**CAD7, Cinnamyl alcohol dehydrogenase 7 in Arabidopsis thaliana**

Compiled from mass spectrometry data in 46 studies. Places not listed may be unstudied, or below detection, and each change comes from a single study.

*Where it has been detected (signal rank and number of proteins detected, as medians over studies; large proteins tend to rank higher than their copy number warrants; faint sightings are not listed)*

leaf epidermis (Arabidopsis thaliana with Fusarium graminearum) — no. 260 of 3600 (1 study)
leaf epidermis — no. 320 of 3700 (1 study)
leaf — no. 620 of 2600 (14 studies, middle half 400 to 950)
rosette — no. 720 of 3100 (4 studies, 500 to 1500)
seedling — no. 830 of 3800 (15 studies, middle half 710 to 1200)
shoot — no. 1000 of 4400 (5 studies, 570 to 1400)
whole plant — no. 1300 of 4600 (5 studies, 1100 to 3400)
seedling (Arabidopsis thaliana with Actinacidiphila cocklensis) — no. 1300 of 2400 (1 study)
seedling (Arabidopsis thaliana with Actinacidiphila bryophytorum) — no. 1300 of 2400 (1 study)
seed — no. 4400 of 7800 (1 study)

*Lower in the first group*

pNHP1 line vs wild type [leaves of 28-day-old Arabidopsis thaliana plants]: 2-fold (n=3)
pNHP2 line vs wild type [leaves of 28-day-old Arabidopsis thaliana plants]: 2-fold (n=3)
gun1-101 clpc1 double mutant (20 days) vs wild type (11 days) [seedlings of Arabidopsis thaliana Col-0]: 2.6-fold (n=3)
150 mM NaCl for 2 days vs untreated, in Col-0 [seedlings of Arabidopsis thaliana Col-0]: 1.7-fold (n=3)
lincomycin vs untreated, in Col-0 [6-day-old Arabidopsis thaliana Col-0 seedlings]: 2.7-fold (n=3)
proUBQ10::sfGFP-MfnG (OMY-producing) vs wild type [shoots of 14-day-old Arabidopsis thaliana seedlings grown on MS Gelzan plates]: 1.8-fold (n=3)

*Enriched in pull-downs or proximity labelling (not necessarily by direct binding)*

EDS1-YFP pull-down vs TRB1-GFP pull-down [anti-GFP pull-downs from nuclei-enriched leaf fractions of Arabidopsis thaliana plants infiltrated with Pseudomonas syringae pv. tomato DC3000 avrRps4]: quantified only in EDS1-YFP bait (n=4)
TurboID-ROP6 pull-down vs TurboID-YFP alone, both IAA-treated [streptavidin pull-downs from 7-day-old Arabidopsis thaliana seedlings expressing TurboID-Venus-ROP6 vs streptavidin pull-downs from 7-day-old Arabidopsis thaliana seedlings expressing TurboID-YFP]: 3.2-fold (n=3)